**Rattus norvegicus Fcn2 (Ficolin-2) [P57756]**

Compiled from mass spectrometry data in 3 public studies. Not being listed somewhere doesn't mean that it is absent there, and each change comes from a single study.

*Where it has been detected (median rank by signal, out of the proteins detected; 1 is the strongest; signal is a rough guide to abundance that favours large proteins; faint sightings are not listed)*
• lung  no. 4100 of 7600 (2 studies, 3200 to 5000)

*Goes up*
• 3 h after oleic acid vs before treatment — lung tissue of rats — 5.6-fold (n=3)
• 6 h after oleic acid vs before treatment — lung tissue of rats — 3.7-fold (n=3)

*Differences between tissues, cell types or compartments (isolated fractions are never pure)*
• defect callus with scaffold vs contralateral bone, non-diabetic rats, 21 days — femoral bone tissue of rats — 2.1-fold lower (n=4)
• defect callus with scaffold vs contralateral bone, diabetic rats, 21 days — femoral bone tissue of rats — 2.2-fold lower (n=4)